# Neuroendocrine convertase 2 (Pcsk2), Rattus norvegicus

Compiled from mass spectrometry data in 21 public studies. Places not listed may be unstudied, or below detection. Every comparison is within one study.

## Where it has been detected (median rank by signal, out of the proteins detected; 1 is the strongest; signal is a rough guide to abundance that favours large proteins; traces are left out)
dorsal striatum — #16 of 66 (1 study)
prefrontal cortex — #17 of 64 (1 study)
amygdala — #19 of 76 (1 study)
hypothalamus — #20 of 77 (1 study)
INS-1 cells — #400 of 5000 (1 study)
INS-1E cells — #480 of 6300 (2 studies, 84 to 870)
neurointermediate lobe of pituitary — #550 of 7400 (2 studies, 280 to 810)
INS-1 832/13 cells — #950 of 3200 (1 study)
spinal cord — #2500 of 6200 (3 studies, 1800 to 4100)
nucleus accumbens — #2100 of 4600 (3 studies, 19 to 3400)
medial prefrontal cortex — #2200 of 4500 (1 study)
frontal cortex — #2900 of 5800 (2 studies, 1800 to 4000)
hippocampus — #3200 of 6400 (4 studies, 1900 to 4300)

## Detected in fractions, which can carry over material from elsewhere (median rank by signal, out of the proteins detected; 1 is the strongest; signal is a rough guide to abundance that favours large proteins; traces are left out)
INS-1E cells, membranes — #29 of 9300 (1 study)
INS-1E cells, nucleus — #130 of 9300 (1 study)
cortical neurons, cell surface — #99 of 830 (1 study)
INS-1E cells, cytoplasm — #1000 of 6800 (1 study)

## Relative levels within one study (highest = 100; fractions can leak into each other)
fractions of INS-1E cells: membranes 100, nucleus 74, whole 51, cytoplasm 6

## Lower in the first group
rat INS-1E insulinoma cells; thapsigargin 200 nM (24 h) vs untreated: 1.3x (n=2)

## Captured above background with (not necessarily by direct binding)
streptavidin pull-downs of pacSph-labelled sphingolipid-protein complexes from Sgpl1-knockout rat Ins1E cells; UV crosslinking vs no UV, after pacSph labelling: 4.9x (n=4, technical repeats)

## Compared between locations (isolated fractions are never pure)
Rattus norvegicus INS-1E cells; cytoplasm vs total lysate: 10x lower (n=3)
Rattus norvegicus INS-1E cells; membrane fraction vs total lysate: 1.6x higher (n=3)